Trypanosoma cruzi Tc00.1047053508707.200, Nucleoside diphosphate kinase [Q4E256]

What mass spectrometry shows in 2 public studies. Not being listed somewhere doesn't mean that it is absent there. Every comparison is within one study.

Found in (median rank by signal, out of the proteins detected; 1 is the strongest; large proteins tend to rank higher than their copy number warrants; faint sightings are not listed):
* cultured cells	no. 20 of 1900 (1 study)
* epimastigotes	no. 40 of 7500 (1 study)
* cultured cells	no. 40 of 1900 (1 study)
* trypomastigotes	no. 57 of 3400 (1 study)
* amastigotes	no. 67 of 4700 (1 study)